Proteins differing between rat kidney and rat lung [1-208 of 1249]

Digests of fresh-frozen rat kidney and lung were measured by label-free data-independent acquisition (Zeno SWATH) and quantified with DIA-NN in a study benchmarking instrument and software performance. Each organ digest was injected repeatedly, so replicates reflect measurement precision, not variation between animals.

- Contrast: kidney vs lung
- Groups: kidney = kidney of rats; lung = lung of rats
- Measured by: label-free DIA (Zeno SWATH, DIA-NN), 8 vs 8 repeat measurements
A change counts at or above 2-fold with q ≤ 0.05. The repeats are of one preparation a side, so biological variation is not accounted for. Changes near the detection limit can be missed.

Of 2943 proteins compared, 730 were higher and 519 lower in “kidney” than in “lung”.

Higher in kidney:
- Hao2, 2-Hydroxyacid oxidase 2 — 1000×, 8/8 agree
- Ces1f, Liver carboxylesterase 1F — 410×, 8/8 agree
- Ggt1, Glutathione hydrolase 1 proenzyme — 290×, 8/8 agree
- Aldob, Fructose-bisphosphate aldolase B — 250×, 8/8 agree
- Pdzk1ip1, PDZK1-interacting protein 1 — 170×, 8/8 agree
- Glyat, Glycine N-acyltransferase — 140×, 8/8 agree
- Akr7a3, Aldo-keto reductase family 7 member A3 — 120×, 8/8 agree
- Pyroxd2, Pyridine nucleotide-disulfide oxidoreductase domain-containing protein 2 — 110×, 8/8 agree
- Cryz, Quinone oxidoreductase — 110×, 8/8 agree
- Gclc, Glutamate--cysteine ligase catalytic subunit — 95×, 8/8 agree
- Gsta1, Glutathione S-transferase alpha-1 — 88×, 8/8 agree
- Atp1b1, Sodium/potassium-transporting ATPase subunit beta-1 — 86×, 8/8 agree
- Gatm, Glycine amidinotransferase, mitochondrial — 84×, 8/8 agree
- Amacr, Alpha-methylacyl-CoA racemase — 77×, 8/8 agree
- Rgn, Regucalcin — 71×, 8/8 agree
- Pc, Pyruvate carboxylase, mitochondrial — 67×, 8/8 agree
- P02761, Major urinary protein — 66×, 8/8 agree
- Ehhadh, Peroxisomal bifunctional enzyme — 66×, 8/8 agree
- Rida, 2-iminobutanoate/2-iminopropanoate deaminase — 63×, 8/8 agree
- Pah, Phenylalanine-4-hydroxylase — 59×, 8/8 agree
- Lrp2, Low-density lipoprotein receptor-related protein 2 — 56×, 8/8 agree
- Gclm, Glutamate--cysteine ligase regulatory subunit — 51×, 8/8 agree
- Crym, Ketimine reductase mu-crystallin — 50×, 8/8 agree
- Decr2, Peroxisomal 2,4-dienoyl-CoA reductase [(3E)-enoyl-CoA-producing] — 46×, 8/8 agree
- Fbp1, Fructose-1,6-bisphosphatase 1 — 44×, 8/8 agree
- Tkfc, Triokinase/FMN cyclase — 43×, 8/8 agree
- Acy1a, Aminoacylase-1A — 43×, 8/8 agree
- Rdh16, Retinol dehydrogenase 16 — 41×, 8/8 agree
- Ndrg1, Protein NDRG1 — 41×, 8/8 agree
- Pter, N-acetyltaurine hydrolase — 37×, 8/8 agree
- Kyat1, Kynurenine--oxoglutarate transaminase 1 — 37×, 8/8 agree
- Ass1, Argininosuccinate synthase — 36×, 8/8 agree
- Slc4a4, Electrogenic sodium bicarbonate cotransporter 1 — 36×, 8/8 agree
- Phgdh, D-3-phosphoglycerate dehydrogenase — 36×, 8/8 agree
- Gss, Glutathione synthetase — 35×, 8/8 agree
- Akr1d1, Aldo-keto reductase family 1 member D1 — 33×, 8/8 agree
- Sord, Sorbitol dehydrogenase — 32×, 8/8 agree
- Agxt2, Alanine--glyoxylate aminotransferase 2, mitochondrial — 32×, 8/8 agree
- Ugdh, UDP-glucose 6-dehydrogenase — 32×, 8/8 agree
- Glul, Glutamine synthetase — 31×, 8/8 agree
- Pcbd1, Pterin-4-alpha-carbinolamine dehydratase — 31×, 8/8 agree
- Acy3, N-acyl-aromatic-L-amino acid amidohydrolase (carboxylate-forming) — 31×, 8/8 agree
- Thnsl2, Threonine synthase-like 2 — 31×, 8/8 agree
- Chdh, Choline dehydrogenase, mitochondrial — 31×, 8/8 agree
- Phyh, Phytanoyl-CoA dioxygenase, peroxisomal — 31×, 8/8 agree
- Asrgl1, Isoaspartyl peptidase/L-asparaginase — 30×, 8/8 agree
- Dhrs4, Dehydrogenase/reductase SDR family member 4 — 30×, 8/8 agree
- Hpd, 4-hydroxyphenylpyruvate dioxygenase — 29×, 8/8 agree
- Fah, Fumarylacetoacetase — 28×, 8/8 agree
- Aldh4a1, Delta-1-pyrroline-5-carboxylate dehydrogenase, mitochondrial — 28×, 8/8 agree
- Fahd1, Oxaloacetate tautomerase FAHD1, mitochondrial — 27×, 8/8 agree
- Aldh6a1, Methylmalonate-semialdehyde/malonate-semialdehyde dehydrogenase [acylating], mitochondrial — 27×, 8/8 agree
- Tmlhe, Trimethyllysine dioxygenase, mitochondrial — 27×, 8/8 agree
- Pbld, Phenazine biosynthesis-like domain-containing protein — 27×, 8/8 agree
- Bdh2, Dehydrogenase/reductase SDR family member 6 — 27×, 8/8 agree

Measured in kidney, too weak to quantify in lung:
- Aadat, Kynurenine/alpha-aminoadipate aminotransferase, mitochondrial — 8/8 replicates
- Calb1, Calbindin — 8/8 replicates
- Acsm2, Acyl-coenzyme A synthetase ACSM2, mitochondrial — 8/8 replicates
- Slc3a1, Amino acid transporter heavy chain SLC3A1 — 8/8 replicates
- Dao, D-amino-acid oxidase — 8/8 replicates
- Slc22a6, Solute carrier family 22 member 6 — 8/8 replicates
- Cltrn, Collectrin — 8/8 replicates
- Sult1c2, Sulfotransferase 1C2 — 8/8 replicates
- Mep1b, Meprin A subunit beta — 8/8 replicates
- Acmsd, 2-amino-3-carboxymuconate-6-semialdehyde decarboxylase — 8/8 replicates
- Slc6a19, Sodium-dependent neutral amino acid transporter B(0)AT1 — 8/8 replicates
- Adhfe1, Hydroxyacid-oxoacid transhydrogenase, mitochondrial — 8/8 replicates
- Cep55, Centrosomal protein of 55 kDa — 8/8 replicates
- Umod, Uromodulin — 8/8 replicates
- Bhmt2, S-methylmethionine--homocysteine S-methyltransferase BHMT2 — 8/8 replicates
- Agmat, Guanidino acid hydrolase, mitochondrial — 8/8 replicates
- Akr1c18, Aldo-keto reductase family 1 member C18 — 8/8 replicates
- Slc22a8, Organic anion transporter 3 — 8/8 replicates
- Cubn, Cubilin — 8/8 replicates
- Bsnd, Barttin — 8/8 replicates
- Hnmt, Histamine N-methyltransferase — 8/8 replicates
- Ttc36, Tetratricopeptide repeat protein 36 — 8/8 replicates
- Iyd, Iodotyrosine deiodinase 1 — 8/8 replicates
- Cdhr5, Cadherin-related family member 5 — 8/8 replicates
- Slc47a1, Multidrug and toxin extrusion protein 1 — 8/8 replicates
- Q63010, Liver carboxylesterase B-1 — 8/8 replicates
- Nat8b, N-acetyltransferase 8B — 8/8 replicates
- Sugct, Succinyl-CoA:glutarate CoA-transferase — 8/8 replicates
- Gprc5c, G-protein coupled receptor family C group 5 member C — 8/8 replicates
- Prodh2, Hydroxyproline dehydrogenase — 8/8 replicates
- Slc22a2, Solute carrier family 22 member 2 — 8/8 replicates
- Mfsd4b, Sodium-dependent glucose transporter 1 — 8/8 replicates
- Slc2a2, Solute carrier family 2, facilitated glucose transporter member 2 — 8/8 replicates
- Reg3b, Regenerating islet-derived protein 3-beta — 8/8 replicates
- Aqp2, Aquaporin-2 — 8/8 replicates
- Slc22a1, Solute carrier family 22 member 1 — 8/8 replicates
- Slc26a1, Sulfate anion transporter 1 — 8/8 replicates
- Gchfr, GTP cyclohydrolase 1 feedback regulatory protein — 8/8 replicates
- Nqo2, Ribosyldihydronicotinamide dehydrogenase [quinone] — 8/8 replicates
- Cyp4a14, Cytochrome P450 4A14 — 8/8 replicates
- Slc12a3, Solute carrier family 12 member 3 — 8/8 replicates
- Espn, Espin — 8/8 replicates
- Phyhd1, Phytanoyl-CoA dioxygenase domain-containing protein 1 — 8/8 replicates
- Slc22a5, Organic cation/carnitine transporter 2 — 8/8 replicates
- Ppp1r1a, Protein phosphatase 1 regulatory subunit 1A — 8/8 replicates
- Slc5a2, Sodium/glucose cotransporter 2 — 8/8 replicates
- Slco1a1, Solute carrier organic anion transporter family member 1A1 — 8/8 replicates
- Fxyd2, Sodium/potassium-transporting ATPase subunit gamma — 8/8 replicates
- Slc23a1, Solute carrier family 23 member 1 — 8/8 replicates
- Casr, Extracellular calcium-sensing receptor — 8/8 replicates
- Slc13a3, Na(+)/dicarboxylate cotransporter 3 — 8/8 replicates
- Aspg, 60 kDa lysophospholipase — 8/8 replicates
- Kynu, Kynureninase — 8/8 replicates
- Marf1, Meiosis regulator and mRNA stability factor 1 — 7/8 replicates
- Slc38a3, Sodium-coupled neutral amino acid transporter 3 — 8/8 replicates
- Sncg, Gamma-synuclein — 8/8 replicates

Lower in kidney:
- Scgb1a1, Uteroglobin — 150×, 8/8 agree
- Pde5a, cGMP-specific 3',5'-cyclic phosphodiesterase — 110×, 2/2 agree
- S100a9, Protein S100-A9 — 110×, 5/5 agree
- Ace, Angiotensin-converting enzyme — 84×, 8/8 agree
- Sftpb, Pulmonary surfactant-associated protein B — 83×, 2/2 agree
- Vwf, von Willebrand factor — 52×, 4/4 agree
- Ces1d, Carboxylesterase 1D — 42×, 5/5 agree
- Tppp3, Tubulin polymerization-promoting protein family member 3 — 35×, 2/2 agree
- Aoc3, Amine oxidase [copper-containing] 3 — 34×, 8/8 agree
- S100a8, Protein S100-A8 — 31×, 6/6 agree
- Cavin2, Caveolae-associated protein 2 — 30×, 8/8 agree
- Cav1, Caveolin-1 — 29×, 8/8 agree
- Hopx, Homeodomain-only protein — 27×, 8/8 agree
- Cavin1, Caveolae-associated protein 1 — 26×, 8/8 agree
- Ppp1r14a, Protein phosphatase 1 regulatory subunit 14A — 25×, 2/2 agree
- Slc29a1, Equilibrative nucleoside transporter 1 — 24×, 6/6 agree
- Pon3, Serum paraoxonase/lactonase 3 — 23×, 5/5 agree
- Fhl1, Four and a half LIM domains protein 1 — 22×, 8/8 agree
- Ehd2, EH domain-containing protein 2 — 22×, 8/8 agree
- Eln, Elastin — 20×, 7/7 agree
- Fbln5, Fibulin-5 — 20×, 8/8 agree
- Clic5, Chloride intracellular channel protein 5 — 20×, 8/8 agree
- Spata20, Spermatogenesis-associated protein 20 — 18×, 2/2 agree
- Magi2, Membrane-associated guanylate kinase, WW and PDZ domain-containing protein 2 — 16×, 2/2 agree
- Icam1, Intercellular adhesion molecule 1 — 16×, 8/8 agree
- Hspb1, Heat shock protein beta-1 — 15×, 8/8 agree
- Cyp2b1, Cytochrome P450 2B1 — 14×, 2/2 agree
- Rab27a, Ras-related protein Rab-27A — 14×, 3/3 agree
- Nqo1, NAD(P)H dehydrogenase [quinone] 1 — 14×, 6/6 agree
- Mcpt1, Mast cell protease 1 — 14×, 3/3 agree
- Gda, Guanine deaminase — 14×, 8/8 agree
- Cyp4b1, Cytochrome P450 4B1 — 13×, 2/2 agree
- Cnn1, Calponin-1 — 12×, 8/8 agree
- Tp53i11, Tumor protein p53-inducible protein 11 — 12×, 4/4 agree
- Pdlim2, PDZ and LIM domain protein 2 — 12×, 8/8 agree
- Cd44, CD44 antigen — 12×, 6/6 agree
- S100g, Protein S100-G — 11×, 8/8 agree
- Anxa3, Annexin A3 — 11×, 8/8 agree
- S100a6, Protein S100-A6 — 11×, 8/8 agree
- Pf4, Platelet factor 4 — 11×, 5/5 agree
- S100a4, Protein S100-A4 — 11×, 8/8 agree
- Lxn, Latexin — 11×, 8/8 agree
- Cavin3, Caveolae-associated protein 3 — 10×, 6/6 agree
- Myadm, Myeloid-associated differentiation marker — 10×, 2/2 agree
- Mcam, Cell surface glycoprotein MUC18 — 9.9×, 8/8 agree
- Cd93, Complement component C1q receptor — 9.9×, 7/7 agree
- Esam, Endothelial cell-selective adhesion molecule — 9.6×, 8/8 agree
- Pdlim3, PDZ and LIM domain protein 3 — 9.5×, 6/6 agree
- Gimap8, GTPase IMAP family member 8 — 9.5×, 3/3 agree
- Gimap4, GTPase IMAP family member 4 — 9.3×, 8/8 agree
- Tsc22d4, TSC22 domain family protein 4 — 9.2×, 8/8 agree
- Pigr, Polymeric immunoglobulin receptor — 9.1×, 3/3 agree
- Tgfb1i1, Transforming growth factor beta-1-induced transcript 1 protein — 9×, 8/8 agree
- Ece1, Endothelin-converting enzyme 1 — 9×, 5/5 agree
- Sparc, SPARC — 9×, 8/8 agree

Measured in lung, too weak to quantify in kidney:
- Ager, Advanced glycosylation end product-specific receptor — 8/8 replicates
- Sec14l3, SEC14-like protein 3 — 8/8 replicates
- Sftpa1, Pulmonary surfactant-associated protein A — 8/8 replicates
- Anxa8, Annexin A8 — 8/8 replicates
- Sftpd, Pulmonary surfactant-associated protein D — 8/8 replicates
- Aqp5, Aquaporin-5 — 8/8 replicates
- Cav2, Caveolin-2 — 8/8 replicates
- Tuba3a, Tubulin alpha-3 chain — 8/8 replicates
- Cpa3, Mast cell carboxypeptidase A — 8/8 replicates
- Sftpc, Surfactant protein C — 8/8 replicates
- Cadm1, Cell adhesion molecule 1 — 8/8 replicates
- Lamp3, Lysosome-associated membrane glycoprotein 3 — 8/8 replicates
- Vsnl1, Visinin-like protein 1 — 8/8 replicates
- Cd38, ADP-ribosyl cyclase/cyclic ADP-ribose hydrolase 1 — 8/8 replicates
- Mcpt8, Mast cell protease 8 — 8/8 replicates
- Gys2, Glycogen [starch] synthase, liver — 7/8 replicates
- Calcrl, Calcitonin gene-related peptide type 1 receptor — 8/8 replicates
- Rgs12, Regulator of G-protein signaling 12 — 8/8 replicates
- O55006, Protein RoBo-1 — 8/8 replicates
- Slc39a4, Zinc transporter ZIP4 — 8/8 replicates
- Slco2a1, Solute carrier organic anion transporter family member 2A1 — 8/8 replicates
- Atp2b3, Plasma membrane calcium-transporting ATPase 3 — 7/8 replicates
- Gucy1a2, Guanylate cyclase soluble subunit alpha-2 — 8/8 replicates
- Sparcl1, SPARC-like protein 1 — 8/8 replicates
- Bin2, Bridging integrator 2 — 8/8 replicates
- Tdo2, Tryptophan 2,3-dioxygenase — 8/8 replicates
- Mcpt10, Granzyme-like protein 2 — 8/8 replicates
- Chia, Acidic mammalian chitinase — 8/8 replicates
- Alox15, Polyunsaturated fatty acid lipoxygenase ALOX15 — 8/8 replicates
- Gpx2, Glutathione peroxidase 2 — 8/8 replicates
- Flrt3, Leucine-rich repeat transmembrane protein FLRT3 — 8/8 replicates
- Agpat4, 1-acyl-sn-glycerol-3-phosphate acyltransferase delta — 8/8 replicates
- Acvrl1, Activin receptor type-1-like — 8/8 replicates
- Avil, Advillin — 8/8 replicates
- Efemp1, EGF-containing fibulin-like extracellular matrix protein 1 — 8/8 replicates
- Tpsab1, Tryptase — 8/8 replicates
- Abca5, Cholesterol transporter ABCA5 — 7/8 replicates
- Dpep2, Dipeptidase 2 — 8/8 replicates
- Chi3l1, Chitinase-3-like protein 1 — 7/8 replicates
- Alox5, Polyunsaturated fatty acid 5-lipoxygenase — 8/8 replicates
- S100b, Protein S100-B — 8/8 replicates
- Gckr, Glucokinase regulatory protein — 8/8 replicates

Proximal-tubule transporters and enzymes (megalin/LRP2, SLC22A6, SLC3A1, SLC6A19, gamma-glutamyltransferase, D-amino-acid oxidase, aldolase B) and many mitochondrial and peroxisomal enzymes mark the kidney, matching its high oxidative capacity. Lung shows surfactant proteins A, B, C and D, uteroglobin, RAGE and aquaporin-5, together with endothelial and caveolar proteins (von Willebrand factor, ACE, caveolins). Neutrophil S100-A8/A9 and mast-cell carboxypeptidase on the lung side reflect resident and blood-borne immune cells.